**Homo sapiens KCND3 (A-type voltage-gated potassium channel KCND3) [Q9UK17]**

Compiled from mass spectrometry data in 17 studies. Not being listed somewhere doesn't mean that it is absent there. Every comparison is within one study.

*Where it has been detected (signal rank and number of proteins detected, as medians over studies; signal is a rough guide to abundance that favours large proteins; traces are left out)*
  cerebellum | rank 2100 of 3700 (2 studies, 1800 to 2400)
  CA1 region of hippocampus | rank 2700 of 5300 (1 study)
  iPSC-derived cortical neurons | rank 2600 of 4600 (1 study)
  Purkinje cells | rank 2200 of 3400 (1 study)
  cerebral cortex | rank 2900 of 5600 (3 studies, 1900 to 3900)
  hippocampus | rank 2800 of 4700 (2 studies)
  temporal cortex | rank 2700 of 4300 (1 study)
  entorhinal cortex | rank 2900 of 4800 (1 study)
  perirhinal cortex | rank 3000 of 4900 (1 study)
  prefrontal cortex | rank 4200 of 8500 (1 study)
  differentiated neural progenitor cells | rank 3600 of 5900 (1 study)
  white matter | rank 4400 of 6900 (1 study)

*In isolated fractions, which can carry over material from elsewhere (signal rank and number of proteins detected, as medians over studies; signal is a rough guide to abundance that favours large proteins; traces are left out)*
  cerebral cortex, synaptoneurosomes | rank 1600 of 5400 (1 study)

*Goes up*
  day 8 vs day 0 of neuronal induction, 2D culture, in human ReNcell neural stem cells differentiated into neurons: 1.9x (n=2)
  day 18 vs day 0 of neuronal induction, 2D culture, in human ReNcell neural stem cells differentiated into neurons: 2.6x (n=2)
  day 18 vs day 0 of neuronal induction, 3D culture, in human ReNcell neural stem cells differentiated into neurons: 1.8x (n=2)

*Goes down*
  HSV-1 (MOI 0.1, 5 days) vs mock infection, in human iPSC-derived (KOLF2.1J) neurons differentiated for 21 days: 1.5x (n=3)
  HSV-1 (MOI 1, 5 days) vs mock infection, in human iPSC-derived (KOLF2.1J) neurons differentiated for 21 days: 2.5x (n=3)

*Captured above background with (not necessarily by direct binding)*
  endocytosed biotinylated capture vs control capture, hypoxia, in streptavidin pull-downs from patient-derived glioblastoma culture U3047MG: 5.5x (n=3)
  endocytosed biotinylated capture vs control capture, hypoxia, in streptavidin pull-downs from patient-derived glioblastoma culture U3017MG: 8.8x (n=3)